**Zea mays LOC100281706 – submitted name: Heat shock 70 kDa protein 8 [B7ZXR4]**

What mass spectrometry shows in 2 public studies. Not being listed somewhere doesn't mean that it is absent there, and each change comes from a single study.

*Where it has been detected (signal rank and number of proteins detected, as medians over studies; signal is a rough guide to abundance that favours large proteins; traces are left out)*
  root — no. 1900 of 5200 (1 study)

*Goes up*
  leaves of popcorn maize seedlings of the osmotic-tolerant inbred line 1824-2 | PEG osmotic stress vs control in tolerant line | quantified only in Tolerant PEG (n=3)
  leaves of popcorn maize seedlings of the osmotic-sensitive inbred line 1877-3 | PEG osmotic stress vs control in sensitive line | quantified only in Sensitive PEG (n=3)

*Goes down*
  roots of greenhouse-grown maize plants inoculated with Andropogon virginicus soil rhizobiota | drought (40% field capacity) vs ambient moisture (80% field capacity), both with autoclaved inoculum | 2.1x (n=3)
  roots of greenhouse-grown maize plants inoculated with Andropogon virginicus soil rhizobiota | live vs autoclaved Andropogon inoculum, both under ambient moisture | 4.8x (n=3)